== SGTA (Small glutamine rich tetratricopeptide repeat co-chaperone alpha), Macaca fascicularis [A0A7N9CZ94] ==

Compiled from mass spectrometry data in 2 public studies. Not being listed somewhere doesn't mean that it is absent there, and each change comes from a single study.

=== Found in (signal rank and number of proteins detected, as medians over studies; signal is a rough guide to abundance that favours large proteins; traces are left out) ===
  cerebral cortex  no. 960 of 5300 (1 study)
  spinal cord  no. 1300 of 5200 (1 study)

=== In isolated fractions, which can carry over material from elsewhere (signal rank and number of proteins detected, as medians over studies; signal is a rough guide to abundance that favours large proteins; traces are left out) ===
  cerebral cortex, synaptosomes  no. 760 of 7900 (1 study)